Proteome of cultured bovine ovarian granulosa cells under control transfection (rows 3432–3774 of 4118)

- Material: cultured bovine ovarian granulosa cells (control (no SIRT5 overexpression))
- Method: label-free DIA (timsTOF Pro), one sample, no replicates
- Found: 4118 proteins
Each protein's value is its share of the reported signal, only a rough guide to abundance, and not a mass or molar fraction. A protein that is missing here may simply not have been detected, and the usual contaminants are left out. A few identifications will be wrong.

rank	gene	accession	protein	amount (ppm)
3432	A0A3Q1MDS4	A0A3Q1MDS4		33
3433	RBFA	E1BEK1	Ribosome binding factor A	32
3434	ATP11B	A0A3Q1LM90	Phospholipid-transporting ATPase	32
3435	GATB	A0A3Q1LJS0	Glutamyl-tRNA(Gln) amidotransferase subunit B, mitochondrial	32
3436	TOR2A	A4FUH1	Torsin-2A	32
3437	ARHGDIB	Q9TU03	Rho GDP-dissociation inhibitor 2	32
3438	GLYR1	A4FUF0	Cytokine-like nuclear factor N-PAC	32
3439	TM9SF1	A4IFE9	Transmembrane 9 superfamily member 1	32
3440	MBOAT1	A0A3Q1LKG6	Membrane bound O-acyltransferase domain containing 1	32
3441	KCTD10	A0A3S5ZPN8	Potassium channel tetramerization domain containing 10	32
3442	OSBPL1A	A0A3Q1MG93	Oxysterol-binding protein	32
3443	PRPS2	A0A3Q1MHS1	Ribose-phosphate pyrophosphokinase 2	32
3444	CBX1	G5E6N7	Chromobox 1	32
3445	FAM91A1	F1MQF4	Family with sequence similarity 91 member A1	32
3446	FAM151B	A0A3Q1N8K4	Family with sequence similarity 151 member B	32
3447	FNBP1L	A0A3Q1M7B9	Formin-binding protein 1-like	32
3448	DCAF13	F1MVI8	DDB1- and CUL4-associated factor 13	32
3449	MAP3K20	A0A3Q1N590	Mitogen-activated protein kinase kinase kinase 20	32
3450	ENOPH1	Q0VD27	Enolase-phosphatase E1	32
3451	RAB2B	A0A3Q1M7J6	RAB2A, member RAS onco family	32
3452	SNX9	A0A3Q1NG34	Sorting nexin 9	32
3453	JPT2	A0A3Q1N1K0	Jupiter microtubule associated homolog 2	32
3454	ALG3	F6QW25	Dol-P-Man:Man(5)GlcNAc(2)-PP-Dol alpha-1,3-mannosyltransferase	32
3455	MRPS14	Q6B860	Small ribosomal subunit protein uS14m	32
3456	APC	A0A3Q1LMC7	Adenomatous polyposis coli protein	32
3457	ABCF3	A4FUE2	ATP-binding cassette sub-family F member 3	32
3458	SPATS2	F1MK70	Spermatosis associated serine rich 2	32
3459	KDM3B	E1BE97	Lysine-specific demethylase	32
3460	PUM2	A0A3Q1LXP7	Pumilio RNA binding family member 2	32
3461	BSDC1	Q3SX22	BSD domain-containing protein 1	32
3462	B4GALT1	P08037	Beta-1,4-galactosyltransferase 1	32
3463	PTPN12	A0A3Q1M0B4	protein-tyrosine-phosphatase	32
3464	GDAP2	Q2KIX2	Ganglioside-induced differentiation-associated protein 2	32
3465	CAMK2G	A0A3Q1NKC2	calcium/calmodulin-dependent protein kinase	32
3466	DIAPH2	A0A3Q1MRR8	Protein diaphanous homolog 2	32
3467	ANTXR1	A0A3Q1MVZ0	Anthrax toxin receptor	32
3468	RAB4A	Q2TBH7	Ras-related protein Rab-4A	32
3469	BOLA3	Q3SZ84	BolA-like protein 3	32
3470	A0A3Q1N173	A0A3Q1N173		32
3471	SLC25A32	G3X7X2	Solute carrier family 25 member 32	31
3472	DNAJA3	A0A3Q1N9H8	DnaJ heat shock protein family (Hsp40) member A3	31
3473	PLXDC2	A0JN47	Plexin domain containing 2	31
3474	WDR18	Q3SZD4	WD repeat-containing protein 18	31
3475	EGFR	A0A3Q1MHB0	Receptor protein-tyrosine kinase	31
3476	JAK1	F1N0D6	Tyrosine-protein kinase	31
3477	CD9	P30932	CD9 antigen	31
3478	SMG8	A0A3Q1NAF1	SMG8 nonsense mediated mRNA decay factor	31
3479	APPL2	Q1RMW4	DCC-interacting protein 13-beta	31
3480	KDM1A	A0A3Q1MRF1	Lysine-specific histone demethylase	31
3481	POLR1A	E1BIX2	DNA-directed RNA polymerase subunit	31
3482	MRPL2	Q2TA12	Large ribosomal subunit protein uL2m	31
3483	PPIP5K2	A0A3Q1LKY2	Inositol hexakisphosphate and diphosphoinositol-pentakisphosphate kinase	31
3484	KIFC3	A0A3Q1N6U5	Kinesin-like protein	31
3485	CYFIP2	F1MX60	Cytoplasmic FMR1-interacting protein	31
3486	PSMD10	A0A3S5ZP61	26S proteasome non-ATPase regulatory subunit 10	31
3487	PARL	Q2KHV4	Presenilin-associated rhomboid-like protein, mitochondrial	31
3488	TTC27	Q17QZ7	Tetratricopeptide repeat protein 27	31
3489	CLU	P17697	Clusterin	31
3490	PDLIM2	Q3T0C8	PDZ and LIM domain protein 2	31
3491	GOLPH3L	A6H7F6	Golgi phosphoprotein 3-like	31
3492	LRCH1	A0A3Q1MCI2	Leucine rich repeats and calponin homology domain containing 1	31
3493	CHPF2	E1B9D0	Hexosyltransferase	31
3494	ARFRP1	Q32LJ2	ADP-ribosylation factor-related protein 1	31
3495	HDAC6	A0A3Q1M7Y1	Histone deacetylase 6	31
3496	F1MW27	F1MW27		31
3497	NCAPD2	F1N3G4	Condensin complex subunit 1	31
3498	PIK3R1	P23727	Phosphatidylinositol 3-kinase regulatory subunit alpha	31
3499	PRKAB1	Q5BIS9	5'-AMP-activated protein kinase subunit beta-1	31
3500	SVIL	O46385	Supervillin	31
3501	NUDT12	Q29RH3	NAD-capped RNA hydrolase NUDT12	31
3502	MOBKL3	A4FUE6	MOB-like protein phocein	31
3503	KIFAP3	A0A3Q1MPT0	Kinesin associated protein 3	31
3504	PMVK	Q2KIU2	Phosphomevalonate kinase	31
3505	CGGBP1	G3MZ52	CGG triplet repeat binding protein 1	31
3506	QPCTL	Q0V8G3	Glutaminyl-peptide cyclotransferase-like protein	31
3507	OSBPL5	A0A3Q1LWY5	Oxysterol-binding protein	31
3508	SSU72	Q17QI2	RNA polymerase II subunit A C-terminal domain phosphatase SSU72	31
3509	NBEAL1	G3N3Y1	Neurobeachin like 1	30
3510	A0A3Q1M8B1	A0A3Q1M8B1		30
3511	SNX12	A0A3Q1LVA8	Sorting nexin 12	30
3512	ZFYVE16	E1BEG4	Zinc finger FYVE domain-containing protein 16	30
3513	SARS2	Q9N0F3	Serine--tRNA ligase, mitochondrial	30
3514	ANGEL2	A6H7I3	Protein angel homolog 2	30
3515	EXOC6	F1N005	Exocyst complex component	30
3516	WDFY3	E1BPS3	WD repeat and FYVE domain-containing protein 3	30
3517	ZC3H18	E1BC96	Zinc finger CCCH-type containing 18	30
3518	FBN1	P98133	Fibrillin-1	30
3519	NME3	A5PK70	Nucleoside diphosphate kinase	30
3520	ALDH3B1	Q1JPA0	Aldehyde dehydrogenase family 3 member B1	30
3521	CPM	A7MBD9	Carboxypeptidase M	30
3522	CERT1	Q9GKI7	Ceramide transfer protein	30
3523	SLC30A6	Q0VC54	Zinc transporter 6	30
3524	ARPIN	Q17QU3	Arpin	30
3525	CLCC1	Q1LZF8	Chloride channel CLIC-like protein 1	30
3526	GPR155	A0A3Q1M3Q0	G protein-coupled receptor 155	30
3527	ERG28	Q3T018	Chromosome 14 open reading frame 1 ortholog	30
3528	PREPL	F1MZK8	Prolyl endopeptidase	30
3529	MTHFD2	Q0P5C2	Bifunctional methylenetetrahydrofolate dehydrogenase/cyclohydrolase, mitochondrial	30
3530	NPC2	P79345	NPC intracellular cholesterol transporter 2	30
3531	GRIPAP1	A0A3Q1LJP9	GRIP1 associated protein 1	30
3532	CC2D1B	F1N7R5	Coiled-coil and C2 domain-containing protein 1B	30
3533	OXSM	F1MXW5	3-oxoacyl-[acyl-carrier-protein] synthase, mitochondrial	30
3534	TNC	A0A3Q1LIW2	Tenascin	30
3535	CHMP7	A6H704	Charged multivesicular body protein 7	30
3536	PKP2	A4IF71	Plakophilin-2	30
3537	SCAI	A0A3Q1M5I0	Suppressor of cancer cell invasion	30
3538	ZNF259	Q2TBX0	Zinc finger protein ZPR1	30
3539	ITPA	Q2KIC5	Inosine triphosphate pyrophosphatase	30
3540	KANK1	A0A3Q1LV62	KN motif and ankyrin repeat domains 1	30
3541	OGA	E1BQ16	Protein O-GlcNAcase	30
3542	A0A3Q1MKV1	A0A3Q1MKV1		29
3543	TUT4	A0A3Q1M2S8	RNA uridylyltransferase	29
3544	TUT7	A0A3Q1MQL4	RNA uridylyltransferase	29
3545	SON	F1MYN8	Protein SON	29
3546	MRTFA	A0A3Q1LLJ2	Myocardin related transcription factor A	29
3547	ELMOD2	Q08DZ3	ELMO domain-containing protein 2	29
3548	DERA	Q3T0V9	Deoxyribose-phosphate aldolase	29
3549	EIF2B3	A5PJI7	Translation initiation factor eIF2B subunit gamma	29
3550	NAGPA	P68827	N-acetylglucosamine-1-phosphodiester alpha-N-acetylglucosaminidase	29
3551	SORBS1	A0A3Q1LLW5	Sorbin and SH3 domain containing 1	29
3552	GTF2E1	A6QLI8	General transcription factor IIE subunit 1	29
3553	MAP2K2	Q17QH2	Dual specificity mitogen-activated protein kinase kinase 2	29
3554	DMXL1	A0A3Q1LUE2	Dmx like 1	29
3555	E1BEW6	E1BEW6		29
3556	PPIL3	E1B9G4	Peptidyl-prolyl cis-trans isomerase	29
3557	ELAC2	E1BDK7	Zinc phosphodiesterase ELAC protein 2	29
3558	RINT1	A0A3Q1MIL7	RAD50-interacting protein 1	29
3559	AIDA	E1BG08	Axin interactor, dorsalization-associated protein	29
3560	CCNYL1	E1BBI6	Cyclin Y like 1	29
3561	RUSF1	G3N1G1	RUS family member 1	29
3562	RABEP1	F1MQH8	Rab GTPase-binding effector protein 1	29
3563	POMK	F1MUZ2	Protein O-mannose kinase	29
3564	SCAMP1	A0A3Q1LYD5	Secretory carrier-associated membrane protein	29
3565	MTMR1	A0A3Q1LW08	phosphatidylinositol-3,5-bisphosphate 3-phosphatase	29
3566	TXNDC11	A4FUW8	Thioredoxin domain-containing protein 11	29
3567	WDR48	Q32PG3	WD repeat-containing protein 48	29
3568	NUP153	A0A3Q1MAS6	Nuclear pore complex protein Nup153	29
3569	PLCB1	P10894	1-phosphatidylinositol 4,5-bisphosphate phosphodiesterase beta-1	29
3570	GNA14	P38408	Guanine nucleotide-binding protein subunit alpha-14	29
3571	ROGDI	Q148F6	Protein rogdi homolog	29
3572	EPG5	A0A3Q1LTM3	Ectopic P-granules 5 autophagy tethering factor	29
3573	SMTN	A0A3Q1NGF0	Smoothelin	29
3574	PCID2	Q2TBN6	PCI domain-containing protein 2	29
3575	PDE12	Q08DF7	2',5'-phosphodiesterase 12	29
3576	COA1	Q3T081	Uncharacterized protein FLJ10803	29
3577	OTUD7B	E1B9S7	OTU domain-containing protein 7B	29
3578	COPS7B	Q2KI56	COP9 signalosome complex subunit 7b	29
3579	PTPN2	A0A3Q1MPM2	Tyrosine-protein phosphatase non-receptor type	28
3580	TMEM259	G3MZ69	Transmembrane protein 259	28
3581	HEATR6	E1BHR5	HEAT repeat-containing protein 6	28
3582	SMARCE1	A5PKF6	SWI/SNF-related matrix-associated actin-dependent regulator of chromatin subfamily E member 1	28
3583	USP28	A0A3Q1M035	ubiquitinyl hydrolase 1	28
3584	SEPTIN4	A0A3Q1MLN7	Septin	28
3585	NAA30	E1BDK3	N-alpha-acetyltransferase 30	28
3586	HYCC1	A0A3Q1LSV0	Hyccin PI4KA lipid kinase complex subunit 1	28
3587	ITGA9	A0A3Q1N7B8	Integrin alpha-9	28
3588	MAD1L1	A0A3Q1MWV1	Mitotic spindle assembly checkpoint protein MAD1	28
3589	ANP32E	Q0VCH0	Acidic leucine-rich nuclear phosphoprotein 32 family member	28
3590	CCN1	A0A3Q1LRR3	CCN family member 1	28
3591	SLC12A7	A0A3Q1NIV4	Solute carrier family 12 member 7	28
3592	BASP1	P80724	Brain acid soluble protein 1	28
3593	SYDE1	A0A3Q1LJG1	Rho GTPase-activating protein SYDE1	28
3594	STX4	Q3SWZ3	Syntaxin-4	28
3595	G3N0S9	G3N0S9	Sushi domain-containing protein	28
3596	MCFD2	A0A3Q1MFL2	Multiple coagulation factor deficiency 2, ER cargo receptor complex subunit	28
3597	POLR1G	F6QVL1	DNA-directed RNA polymerase I subunit RPA34	28
3598	HAT1	Q0P580	Histone acetyltransferase type B catalytic subunit	28
3599	FUT11	E1BIT9	GDP-fucose protein O-fucosyltransferase	28
3600	ZZEF1	E1BNA9	Zinc finger ZZ-type and EF-hand domain containing 1	28
3601	GIT1	A0A3Q1M7Q3	GIT ArfGAP 1	28
3602	NAA35	F1MJT0	N-alpha-acetyltransferase 35, NatC auxiliary subunit	28
3603	EDEM3	A0A3Q1M3M5	alpha-1,2-Mannosidase	28
3604	ADD3	A0A3Q1NDE1	Adducin 3	28
3605	TP53BP1	E1BDS6	TP53-binding protein 1	28
3606	GLB1L	E1BCP9	Galactosidase beta 1 like	28
3607	RNF214	F1MLH7	Ring finger protein 214	28
3608	MRPL32	Q2TBI6	Large ribosomal subunit protein bL32m	28
3609	FBXW11	A0A3Q1LVJ4	F-box and WD repeat domain containing 11	28
3610	USP16	Q08DA3	Ubiquitin carboxyl-terminal hydrolase 16	28
3611	ZER1	F1MJP6	Protein zer-1 homolog	28
3612	UTP6	A0A3Q1LQ64	UTP6 small subunit processome component	28
3613	PLXNB1	E1B7F6	Plexin B1	27
3614	MID1	E1BAD8	E3 ubiquitin-protein ligase Midline-1	27
3615	INPP5K	A6QNM5	INPP5K protein	27
3616	NTPCR	F1MM52	Nucleoside-triphosphatase, cancer-related	27
3617	TCF25	F1MYH7	Transcription factor 25	27
3618	MRPL16	Q3T0J3	Large ribosomal subunit protein uL16m	27
3619	FAS	P51867	Tumor necrosis factor receptor superfamily member 6	27
3620	VPS39	E1BM41	VPS39 subunit of HOPS complex	27
3621	RABGEF1	O18973	Rab5 GDP/GTP exchange factor	27
3622	LYAR	Q58DA3	Cell growth-regulating nucleolar protein	27
3623	CARM1	A0A3Q1MWG1	Histone-arginine methyltransferase CARM1	27
3624	MED23	E1BKW3	Mediator of RNA polymerase II transcription subunit 23	27
3625	ANAPC7	E1BM34	Anaphase-promoting complex subunit 7	27
3626	ECH1	A0A3Q1LS67	Delta(3,5)-Delta(2,4)-dienoyl-CoA isomerase, mitochondrial	27
3627	SMAP1	A0A3Q1MPR9	Small ArfGAP 1	27
3628	VAV2	A0A3Q1M182	Guanine nucleotide exchange factor VAV2	27
3629	FIP1L1	A0A3Q1LXT4	Pre-mRNA 3'-end-processing factor FIP1	27
3630	NUDT2	Q29RJ1	Bis(5'-nucleosyl)-tetraphosphatase [asymmetrical]	27
3631	PHYH	O18778	Phytanoyl-CoA dioxygenase, peroxisomal	27
3632	RARRES1	Q0P5D6	Retinoic acid receptor responder (Tazarotene induced) 1	27
3633	TKFC	Q58DK4	Triokinase/FMN cyclase	27
3634	GCDH	Q2KHZ9	Glutaryl-CoA dehydrogenase, mitochondrial	27
3635	BYSL	Q5E9N0	Bystin	27
3636	ZNF598	A0A3Q1LWW3	RING-type E3 ubiquitin transferase	27
3637	GFM2	A6QNM2	Ribosome-releasing factor 2, mitochondrial	27
3638	ALG2	A4FUG6	Alpha-1,3/1,6-mannosyltransferase ALG2	27
3639	TDRD3	Q2HJG4	Tudor domain-containing protein 3	27
3640	MAN2B1	Q29451	Lysosomal alpha-mannosidase	27
3641	GET4	Q0P5I8	Golgi to ER traffic protein 4 homolog	27
3642	MBD1	A0A3Q1LIQ1	Methyl-CpG-binding domain protein 1	27
3643	MVD	Q0P570	Diphosphomevalonate decarboxylase	27
3644	DUS3L	A0A3Q1M942	tRNA-dihydrouridine(47) synthase [NAD(P)(+)]	27
3645	DAPK1	A0A3Q1NM57	Death-associated protein kinase 1	27
3646	VPS13A	F1MM35	Vacuolar protein sorting 13 homolog A	27
3647	LIMCH1	A0A3Q1LR09	LIM and calponin homology domains 1	27
3648	RPS6KB2	A0A3Q1LTK5	Ribosomal protein S6 kinase B2	27
3649	ABHD6	Q1LZ86	Monoacylglycerol lipase ABHD6	26
3650	XAB2	A0A3Q1LL70	Pre-mRNA-splicing factor SYF1	26
3651	A0A3Q1LQ75	A0A3Q1LQ75		26
3652	PRMT9	A5PJT3	Protein arginine N-methyltransferase 9	26
3653	ROR2	E1BC57	Receptor tyrosine kinase like orphan receptor 2	26
3654	DDX20	F1MRW7	Probable ATP-dependent RNA helicase DDX20	26
3655	PPP1R21	A5D7H6	Protein phosphatase 1 regulatory subunit 21	26
3656	PREB	E1BL12	Prolactin regulatory element-binding protein	26
3657	SUPV3L1	A6QP28	RNA helicase	26
3658	GATAD2B	E1BDU9	GATA zinc finger domain containing 2B	26
3659	PRKAG2	A0A3Q1MNM4	Protein kinase AMP-activated non-catalytic subunit gamma 2	26
3660	RIPOR1	A0A3Q1N996	RHO family interacting cell polarization regulator 1	26
3661	FCHO2	A4FV44	FCHO2 protein	26
3662	ACSF3	Q58DN7	Malonate--CoA ligase ACSF3, mitochondrial	26
3663	LLGL1	A1A4K4	Lethal giant larvae homolog 1 (Drosophila)	26
3664	NCOA7	A6QNZ3	NCOA7 protein	26
3665	IGFBP5	Q05717	Insulin-like growth factor-binding protein 5	26
3666	HPF1	A2VDY4	Histone PARylation factor 1	26
3667	PATL1	A0A3Q1LMH1	Protein PAT1 homolog 1	26
3668	SLC25A15	Q2KHW4	Mitochondrial ornithine transporter 1	26
3669	SENP3	E1BKE9	SUMO specific peptidase 3	26
3670	SESN2	Q58CN8	Sestrin-2	26
3671	INSR	A0A3Q1MJG0	Tyrosine-protein kinase receptor	26
3672	UFSP2	E1BK69	Ufm1-specific protease 2	26
3673	SMC4	E1BMZ9	Structural maintenance of chromosomes protein	26
3674	VIRMA	A0A3Q1MKW0	Vir like m6A methyltransferase associated	26
3675	ESF1	E1BKI4	ESF1 nucleolar pre-rRNA processing protein homolog	26
3676	STAT2	E1B8Z4	Signal transducer and activator of transcription	26
3677	TPCN2	A0A3Q1MD89	Two pore segment channel 2	26
3678	WDR35	A0A3Q1LWP8	WD repeat-containing protein 35	26
3679	GGH	A7YWG4	Gamma-glutamyl hydrolase	25
3680	MICALL2	A0A3Q1LY46	MICAL like 2	25
3681	CERCAM	A7MB73	Probable inactive glycosyltransferase 25 family member 3	25
3682	MICAL3	G3MWR8	[F-actin]-monooxygenase MICAL3	25
3683	BRWD1	F1MTQ0	Bromodomain and WD repeat-containing protein 1	25
3684	PFKFB2	P26285	6-phosphofructo-2-kinase/fructose-2,6-bisphosphatase 2	25
3685	TREX1	Q9BG99	Three-prime repair exonuclease 1	25
3686	SMARCAD1	E1B7X9	SWI/SNF-related matrix-associated actin-dependent regulator of chromatin subfamily A containing DEAD/H box 1	25
3687	ELP2	E1BEP7	Elongator complex protein 2	25
3688	A0A3Q1LZU7	A0A3Q1LZU7		25
3689	A0A3Q1LV73	A0A3Q1LV73		25
3690	ITPRID2	A0A3Q1LNI4	ITPR interacting domain containing 2	25
3691	FBXO30	A0A3Q1M360	F-box only protein 30	25
3692	PTS	F1MX94	6-pyruvoyl tetrahydrobiopterin synthase	25
3693	COTL1	Q2HJ57	Coactosin-like protein	25
3694	MTIF3	Q32KZ1	Translation initiation factor IF-3, mitochondrial	25
3695	ALG10	F6QGQ5	Dol-P-Glc:Glc(2)Man(9)GlcNAc(2)-PP-Dol alpha-1,2-glucosyltransferase	25
3696	BRCC3	A5PJP6	Lys-63-specific deubiquitinase BRCC36	25
3697	EEF2K	E1BEM1	Eukaryotic elongation factor 2 kinase	25
3698	UBR3	F1MQK6	E3 ubiquitin-protein ligase	25
3699	BCS1L	Q5E9H5	Mitochondrial chaperone BCS1	25
3700	UQCC1	A0A3Q1MMM7	Ubiquinol-cytochrome c reductase complex assembly factor 1	25
3701	MICU3	A0A3Q1MMY9	Mitochondrial calcium uptake family member 3	25
3702	NMNAT1	Q0VD50	Nicotinamide/nicotinic acid mononucleotide adenylyltransferase 1	25
3703	MGAT5	A0A3Q1MG41	alpha-1,6-mannosyl-glycoprotein 6-beta-N-acetylglucosaminyltransferase	25
3704	E1BHU0	E1BHU0		25
3705	MED4	Q3SYZ9	Mediator of RNA polymerase II transcription subunit 4	25
3706	EIF2AK4	A0A3Q1MA27	eIF-2-alpha kinase GCN2	25
3707	CBLB	A0A3Q1LZ97	E3 ubiquitin-protein ligase CBL	25
3708	AKAP8L	A0A3Q1LXQ9	A-kinase anchoring protein 8 like	25
3709	SPG21	Q8MJJ1	Maspardin	25
3710	RBM15B	F6RM04	Putative RNA-binding protein 15B	25
3711	DCAF5	A0A3Q1MY43	DDB1- and CUL4-associated factor 5	25
3712	NOM1	E1B8C2	Nucleolar MIF4G domain-containing protein 1	25
3713	ULK1	A0A3Q1NIS1	non-specific serine/threonine protein kinase	25
3714	STX8	Q3T075	Syntaxin-8	24
3715	WDR70	Q32LB0	WD repeat-containing protein 70	24
3716	ANKS1A	A0A3Q1M2N4	Ankyrin repeat and sterile alpha motif domain containing 1A	24
3717	SYNE1	F1MXF3	Spectrin repeat containing nuclear envelope protein 1	24
3718	RTN4IP1	Q0VC50	NAD(P)H oxidoreductase RTN4IP1, mitochondrial	24
3719	RAB24	A0A3Q1M6P8	Ras-related protein Rab-24	24
3720	E1BAP5	E1BAP5		24
3721	RPE	A5D7P1	Ribulose-phosphate 3-epimerase	24
3722	MMP2	Q9GLE5	72 kDa type IV collagenase	24
3723	MAP2	A0A3Q1MQE4	Microtubule-associated protein	24
3724	DGKQ	E1BGA9	Diacylglycerol kinase	24
3725	ITFG1	Q2TBX9	Integrin alpha FG-GAP repeat containing 1	24
3726	U2SURP	F1MHP1	U2 snRNP-associated SURP motif-containing protein	24
3727	COX15	Q08DG6	Heme A synthase COX15	24
3728	TMEM50A	Q17QR3	Transmembrane protein 50A	24
3729	VPS13C	A0A3Q1MYF8	Vacuolar protein sorting 13 homolog C	24
3730	DHRS11	Q3ZBV9	Dehydrogenase/reductase SDR family member 11	24
3731	LDLRAP1	A4IFV0	Low density lipoprotein receptor adapter protein 1	24
3732	ZCCHC3	A1A4J3	Zinc finger CCHC-type containing 3	24
3733	STIM2	E1BET0	Stromal interaction molecule 2	24
3734	VLDLR	A0A3Q1LL82	Very low density lipoprotein receptor	24
3735	DNM3	A0A3Q1LM79	Dynamin-2	24
3736	TMF1	F1MUW6	TATA element modulatory factor 1	24
3737	NEMF	A0A3Q1LS62	Nuclear export mediator factor	24
3738	EPB41L5	E1BPU1	Band 4.1-like protein 5	24
3739	TSR1	F1MSR6	Pre-rRNA-processing protein TSR1 homolog	24
3740	FADS6	A2VE15	Fatty acid desaturase 6	24
3741	INTS10	A5PJT2	Integrator complex subunit 10	23
3742	SLC25A20	Q3SZA4	Mitochondrial carnitine/acylcarnitine carrier protein	23
3743	FOSL2	E1BBZ8	FOS like 2, AP-1 transcription factor subunit	23
3744	TBC1D9B	A7MBG5	TBC1 domain family member 9B	23
3745	ATP6V1F	Q28029	V-type proton ATPase subunit F	23
3746	ADPRH	Q32KR8	ADP-ribosylhydrolase ARH1	23
3747	GATD1	Q29RZ1	Glutamine amidotransferase-like class 1 domain-containing protein 1	23
3748	F8A1	G3X7W1	Factor VIII intron 22 protein	23
3749	WASHC2A	F1MTG3	WASH complex subunit 2A	23
3750	PPM1B	O62830	Protein phosphatase 1B	23
3751	UEVLD	A0A3Q1LZA3	UEV and lactate/malate dehyrogenase domains	23
3752	RPAP3	F1MFU5	RNA polymerase II-associated protein 3	23
3753	POLR1E	Q3SZ29	Polymerase (RNA) I polypeptide E, 53kDa	23
3754	VPS26B	A0A3Q1MSA5	VPS26, retromer complex component B	23
3755	CBR3	Q0VC97	Carbonyl reductase (NADPH)	23
3756	TIMM29	G3N3L6	Translocase of inner mitochondrial membrane 29	23
3757	ANAPC5	E1BK11	Anaphase-promoting complex subunit 5	23
3758	UBAP2	A0A3Q1M0X9	Ubiquitin associated protein 2	23
3759	HEATR5A	E1BGU0	HEAT repeat-containing protein 5A	23
3760	NUP50	F1MZD9	Nuclear pore complex protein Nup50	23
3761	IMPDH1	A0JNA3	Inosine-5'-monophosphate dehydrogenase 1	23
3762	SLC26A2	Q9BEG8	Sulfate transporter	23
3763	PRPF4	Q3MHE2	U4/U6 small nuclear ribonucleoprotein Prp4	23
3764	EDC3	E1BEA2	Enhancer of mRNA-decapping protein 3	23
3765	PEX3	A6H7C2	Peroxisomal biogenesis factor 3	23
3766	PELO	Q58DV0	Protein pelota homolog	23
3767	EPS8	A0A3Q1M2P8	Epidermal growth factor receptor kinase substrate 8	23
3768	MAP7D3	F1N469	MAP7 domain containing 3	23
3769	ZFYVE27	Q5BIM5	Protrudin	23
3770	PDCD4	A0A3Q1MZU3	Programmed cell death protein 4	23
3771	TPRKB	E1BN75	EKC/KEOPS complex subunit TPRKB	23
3772	SDR39U1	F1MK41	Short chain dehydrogenase/reductase family 39U member 1	23
3773	SRGAP1	A0A3Q1MCM9	SLIT-ROBO Rho GTPase-activating protein 1	23
3774	SECISBP2L	G3MZR3	SECIS binding protein 2 like	23